# Mus musculus Rad23b (UV excision repair protein RAD23 homolog B) [P54728] (entries 1 to 235 of 470)

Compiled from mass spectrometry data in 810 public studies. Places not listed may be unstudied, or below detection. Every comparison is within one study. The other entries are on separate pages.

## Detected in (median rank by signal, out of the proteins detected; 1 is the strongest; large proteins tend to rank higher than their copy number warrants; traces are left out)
* E0771 cells	#150 of 6000 (1 study)
* C2C12 myoblasts	#120 of 1700 (1 study)
* pancreatic cancer organoids	#270 of 5100 (1 study)
* spinal cord stem cell cultures	#280 of 4900 (1 study)
* neocortex	#310 of 5100 (1 study)
* KPK cells	#280 of 3700 (1 study)
* granulosa cells	#280 of 3200 (1 study)
* oocytes	#230 of 2000 (8 studies, middle half 190 to 340)
* activated splenocytes	#380 of 5000 (1 study)
* skin fibroblasts	#400 of 5400 (1 study)
* C2C12 myotubes	#330 of 3700 (4 studies, 320 to 1500)
* NIH-3T3 cells	#360 of 4300 (9 studies, middle half 300 to 490)
* lens fiber cells	#280 of 2300 (1 study)
* BMA3.1A7 cells	#440 of 5500 (1 study)
* cortical projection neurons	#220 of 1400 (1 study)
* mast cells	#490 of 6600 (1 study)
* lung adenocarcinoma cells	#460 of 5500 (1 study)
* spermatocytes	#510 of 7000 (1 study)
* Pfa1 cells	#400 of 4100 (1 study)
* neuroblastoma tumor	#570 of 8200 (2 studies, 490 to 660)
* liver sinusoidal endothelial cells	#510 of 6500 (1 study)
* neural progenitor cells	#310 of 2400 (3 studies, 260 to 580)
* pancreatic epithelial cells	#470 of 5400 (1 study)
* oocytes and preimplantation embryos	#340 of 2600 (1 study)
* full-grown oocytes	#380 of 3200 (2 studies, 180 to 580)
* large intestine	#590 of 7300 (1 study)
* 1-cell embryo	#310 of 2000 (2 studies, 200 to 420)
* pluripotent stem cells	#580 of 7000 (1 study)
* LM3 cells	#540 of 5800 (1 study)
* gonadal adipose tissue	#570 of 6400 (1 study)
* pancreatic cancer cells	#600 of 7100 (1 study)
* anterior presomitic mesoderm	#620 of 7500 (1 study)
* Renca cells	#220 of 920 (1 study)
* calvarial osteoblasts	#500 of 4800 (1 study)
* marginal zone B cells	#510 of 4900 (1 study)
* splenic marginal zone B cells	#520 of 4900 (1 study)
* cortical neurons	#530 of 5200 (8 studies, middle half 430 to 840)
* IMG microglial cells	#650 of 7700 (2 studies, 610 to 690)
* somites	#640 of 7500 (1 study)
* podocytes	#640 of 7400 (1 study)
* 2-cell embryo	#320 of 1800 (2 studies, 240 to 400)
* muscle stem cells	#580 of 5900 (2 studies, 430 to 720)
* posterior presomitic mesoderm	#650 of 7400 (1 study)
* embryo	#560 of 5400 (2 studies, 550 to 570)
* Hepa 1-6 cells	#600 of 6100 (2 studies, 560 to 630)
* small intestine	#590 of 6000 (2 studies, 490 to 700)
* blood progenitor cells	#700 of 8300 (1 study)
* intestine	#610 of 6000 (4 studies, 360 to 680)
* tenocytes	#620 of 6200 (1 study)
* spinal cord neural stem cells	#580 of 5400 (1 study)
* leukemia stem cells	#620 of 6100 (2 studies, 480 to 760)
* ovary	#670 of 6900 (2 studies, 540 to 800)
* hippocampal slice culture	#340 of 1800 (1 study)
* MPC3 cells	#410 of 2500 (1 study)
* small cell lung cancer cells	#630 of 5700 (1 study)
* hematopoietic progenitor cells	#670 of 6600 (1 study)
* 8-cell embryo	#360 of 1900 (4 studies, 240 to 830)
* reprogrammed hepatocytes	#520 of 3800 (1 study)
* primary myoblasts	#600 of 5000 (2 studies, 250 to 950)
* Ba/F3 cells	#590 of 4900 (3 studies, 500 to 680)
* 4-cell embryo	#350 of 1700 (4 studies, 200 to 620)
* kidney glomerulus	#800 of 8800 (1 study)
* femur	#520 of 3700 (2 studies, 480 to 560)
* stomach	#750 of 7700 (3 studies, 680 to 1600)
* KP-1 cells	#520 of 3600 (1 study)
* forearm bone	#690 of 6400 (1 study)
* hepatoma cells	#800 of 8600 (1 study)
* astrocytes	#720 of 6800 (2 studies, 560 to 890)
* reticulocytes	#390 of 2000 (1 study)
* sublingual gland	#550 of 3900 (1 study)
* mammary tumor cells	#460 of 2800 (2 studies, 410 to 520)
* embryonic stem cells	#630 of 4900 (26 studies, middle half 500 to 840)
* pelvis	#700 of 6100 (1 study)
* RAW264.7 cells	#630 of 4900 (5 studies, 500 to 1100)
* bEnd.3 cells	#660 of 5300 (2 studies, 610 to 710)
* renal proximal tubule cells	#410 of 2000 (1 study)
* Hoxb8-derived macrophages	#650 of 5100 (2 studies, 640 to 670)
* paw skin	#760 of 6900 (2 studies, 660 to 850)
* MII oocytes	#660 of 5200 (3 studies, 250 to 1600)
* proximal colon	#720 of 5900 (1 study)
* NCU10K cells	#560 of 3600 (1 study)
* GT1-7 cells	#570 of 3700 (1 study)
* Paneth cells	#640 of 4600 (1 study)
* gonadal white adipocytes	#830 of 7600 (1 study)
* muscle-tendon junction	#560 of 3400 (1 study)
* spleen	#760 of 6300 (12 studies, middle half 740 to 840)
* saliva	#500 of 2700 (1 study)
* MutuDC cells	#780 of 6400 (1 study)
* peripheral nerve	#530 of 2900 (1 study)
* olfactory bulb	#670 of 4800 (2 studies, 300 to 1000)
* gastruloids	#690 of 5000 (1 study)
* intestinal organoids	#670 of 4600 (3 studies, 540 to 870)
* morula	#490 of 2400 (4 studies, 200 to 870)
* preCFU-E bone marrow progenitors	#670 of 4400 (1 study)
* embryonic fibroblasts	#700 of 4800 (26 studies, middle half 540 to 920)
* distal colon	#780 of 6000 (1 study)
* cytotoxic T cells	#820 of 6600 (5 studies, 750 to 1100)
* rectus femoris muscle	#520 of 2700 (1 study)
* Paneth cells (Mus musculus with Salmonella enterica)	#690 of 4600 (1 study)
* round spermatids	#800 of 6100 (2 studies, 770 to 840)
* ileum	#640 of 3800 (2 studies, 550 to 720)
* fibroblasts	#820 of 6400 (2 studies, 740 to 910)
* frontal cortex	#670 of 4200 (3 studies, 250 to 1200)
* Neuro-2a cells	#750 of 5200 (4 studies, 580 to 1200)
* metaphase II oocytes	#420 of 1600 (1 study)
* RAW264.7 cells (Mus musculus with Streptococcus suis)	#550 of 2800 (1 study)
* head	#790 of 5800 (1 study)
* pancreatic islets	#780 of 5700 (6 studies, 250 to 1400)
* corpus callosum	#750 of 5100 (2 studies, 190 to 1300)
* glomeruli	#1000 of 9700 (1 study)
* subcutaneous white adipose tissue	#820 of 6100 (3 studies, 560 to 1300)
* jejunum	#710 of 4500 (4 studies, 380 to 1000)
* submandibular gland	#660 of 3900 (1 study)
* microglia	#820 of 6000 (9 studies, middle half 650 to 1100)
* lung fibroblasts	#900 of 7100 (1 study)
* hepatocytes	#670 of 3900 (5 studies, 200 to 3200)
* hippocampal neurons	#910 of 7300 (2 studies, 550 to 1300)
* CD8+ T cells	#870 of 6500 (15 studies, middle half 770 to 960)
* thymus	#970 of 7800 (3 studies, 510 to 980)
* Hoxb8-FL cells	#560 of 2600 (1 study)
* lung neutrophils	#680 of 3800 (1 study)
* blastocyst	#610 of 3100 (4 studies, 340 to 1200)
* preMegE bone marrow progenitors	#720 of 4200 (1 study)
* neural retina	#870 of 6200 (2 studies, 680 to 1100)
* AML cells	#830 of 5600 (1 study)
* cortico-hippocampal neurons	#690 of 3800 (1 study)
* bone marrow inflammatory monocytes	#920 of 6700 (1 study)
* peritoneal macrophages	#940 of 6800 (1 study)
* spinal cord	#660 of 3300 (5 studies, 420 to 850)
* pre-B cells	#630 of 3000 (2 studies, 550 to 710)
* skin	#600 of 2600 (4 studies, 500 to 1600)
* T cells	#830 of 5100 (4 studies, 420 to 1800)
* sciatic nerve	#860 of 5500 (6 studies, 720 to 1600)
* Th2 cells	#1000 of 7200 (2 studies, 910 to 1100)
* spleen B cells	#910 of 5900 (2 studies, 680 to 1100)
* spermatogonia	#910 of 5900 (2 studies, 530 to 1300)
* bone marrow-derived macrophages	#840 of 5100 (11 studies, middle half 800 to 1100)
* activated B cells	#1000 of 7800 (2 studies, 820 to 1300)
* splenic red pulp macrophages	#960 of 6400 (1 study)
* germinal vesicle oocytes	#730 of 3800 (2 studies, 430 to 1000)
* AML12 cells	#770 of 4100 (3 studies, 640 to 920)
* natural killer cells	#810 of 4600 (2 studies, 520 to 1100)
* brain	#860 of 5000 (42 studies, middle half 660 to 1100)
* cerebral cortex	#840 of 4800 (14 studies, middle half 760 to 1100)
* Hoxb8 progenitor cells	#860 of 4800 (1 study)
* immortalized macrophages	#880 of 4900 (1 study)
* MH22a cells	#1000 of 6300 (1 study)
* iKras PDAC cells	#900 of 5100 (1 study)
* Th17 cells	#860 of 4600 (2 studies, 790 to 920)
* CD4+ T cells	#990 of 6100 (9 studies, middle half 670 to 1100)
* prostate	#700 of 3100 (2 studies, 600 to 820)
* blood basophils	#780 of 3700 (1 study)
* retinal progenitor cells	#880 of 4700 (1 study)
* brainstem	#900 of 5000 (2 studies, 800 to 1000)
* osteoclasts	#760 of 3400 (1 study)
* kidney tubules	#1000 of 6100 (2 studies, 960 to 1100)
* cancer-associated fibroblasts	#980 of 5500 (1 study)
* visceral adipose tissue	#1100 of 6300 (2 studies, 670 to 1400)
* lung	#940 of 5000 (22 studies, middle half 680 to 1500)
* testis	#990 of 5500 (8 studies, middle half 890 to 1200)
* spleen T cells	#770 of 3300 (1 study)
* pancreas	#1100 of 7000 (3 studies, 930 to 1500)
* hippocampus	#880 of 4200 (43 studies, middle half 580 to 1100)
* cultured hippocampal neurons	#900 of 4400 (1 study)
* liver	#910 of 4500 (93 studies, middle half 740 to 1100)
* cortical cultures (Mus musculus with Human alphaherpesvirus 1)	#870 of 4100 (1 study)
* cultured microglia	#1100 of 7000 (1 study)
* colon	#830 of 3700 (10 studies, middle half 690 to 1000)
* cortical cultures	#890 of 4200 (1 study)
* macrophages	#1000 of 5500 (2 studies, 890 to 1100)
* naive CD4+ T cells	#760 of 3100 (3 studies, 710 to 1500)
* cortical neurons (Mus musculus with West Nile virus)	#970 of 4800 (1 study)
* bone marrow monocytes	#890 of 4100 (1 study)
* prefrontal cortex	#1000 of 5600 (4 studies, 420 to 1700)
* cerebellum	#840 of 3600 (11 studies, middle half 790 to 1100)
* cardiac outflow tract	#1100 of 6200 (1 study)
* hippocampal CA pyramidal cell layer	#860 of 3800 (1 study)
* BV-2 cells	#1100 of 6000 (5 studies, 740 to 1600)
* bone marrow neutrophils	#910 of 4000 (3 studies, 860 to 1700)
* late 2-cell embryo	#1000 of 5200 (2 studies, 680 to 1400)
* forebrain	#980 of 4700 (2 studies, 880 to 1100)
* bone marrow pro/pre-B cells	#930 of 4200 (1 study)
* γδT17 cells	#1100 of 6100 (1 study)
* skeletal muscle	#830 of 3300 (15 studies, middle half 510 to 990)
* lineage-negative bone marrow cells	#930 of 4000 (1 study)
* hypothalamus	#920 of 3900 (9 studies, middle half 680 to 1200)
* cecum	#960 of 4200 (1 study)
* C2C12 cells	#1200 of 6100 (2 studies, 240 to 2100)
* cortex	#870 of 3400 (4 studies, 570 to 1100)
* striatum	#1100 of 5100 (9 studies, middle half 890 to 1300)
* ventral tegmental area	#850 of 3200 (1 study)
* forepaw	#880 of 3500 (1 study)
* LLC cells	#1100 of 5500 (1 study)
* neural stem cells	#900 of 3600 (4 studies, 570 to 1200)
* preosteoclasts	#1100 of 5600 (1 study)
* triceps brachii muscle	#680 of 2000 (1 study)
* alveolar type 2 cells	#930 of 3700 (1 study)
* colonic mucus	#590 of 1500 (1 study)
* primary hepatocytes	#1100 of 4900 (2 studies, 440 to 1700)
* CT26 cells	#700 of 2100 (1 study)
* Pfa1 embryonic fibroblasts	#670 of 1900 (1 study)
* pericytes	#1100 of 5000 (1 study)
* dentate gyrus granule cell layer	#940 of 3700 (1 study)
* adipose tissue	#1200 of 6500 (1 study)
* naive CD8+ T cells	#1100 of 4700 (2 studies, 730 to 1400)
* nucleus accumbens	#640 of 1700 (4 studies, 530 to 860)
* inhibitory forebrain neurons	#950 of 3800 (1 study)
* tail tendon	#750 of 2300 (1 study)
* lacrimal gland	#590 of 1500 (1 study)
* intestinal epithelial cells	#1300 of 7300 (1 study)
* peritoneal exudate cells	#1100 of 4700 (1 study)
* calvaria	#1100 of 4600 (1 study)
* retina	#1000 of 4400 (13 studies, middle half 880 to 1400)
* embryonic cerebral cortex	#1200 of 6200 (2 studies, 250 to 2200)
* gastrocnemius muscle	#870 of 3100 (6 studies, 650 to 1900)
* bone marrow	#1100 of 4400 (4 studies, 680 to 1400)
* B16 cells	#1200 of 5600 (1 study)
* late 1-cell embryo	#1100 of 5200 (2 studies, 830 to 1500)
* synovial fluid	#700 of 2000 (1 study)
* hematopoietic stem cells	#620 of 1500 (3 studies, 240 to 800)
* sperm	#1000 of 4200 (3 studies, 360 to 1100)
* immortalized bone marrow-derived macrophages	#1100 of 4400 (5 studies, 380 to 3300)
* muscle satellite cells	#840 of 2700 (1 study)
* lung tumor-derived cells	#700 of 1800 (1 study)
* blood plasma	#800 of 2400 (1 study)
* back skin	#980 of 3600 (1 study)
* mini-oocytes	#1300 of 6000 (1 study)
* CGR8 cells	#1300 of 6000 (1 study)
* kidney medullary cells	#1100 of 4200 (1 study)
* circle of Willis	#1000 of 4000 (1 study)
* lymph node T cells	#1400 of 7000 (1 study)
* ear dermis	#730 of 2000 (1 study)
* cerebrospinal fluid	#720 of 1900 (4 studies, 590 to 890)
* peritoneal mast cells	#1100 of 4700 (1 study)
* bone marrow-derived macrophages (Mus musculus with Mycobacterium avium)	#770 of 2100 (1 study)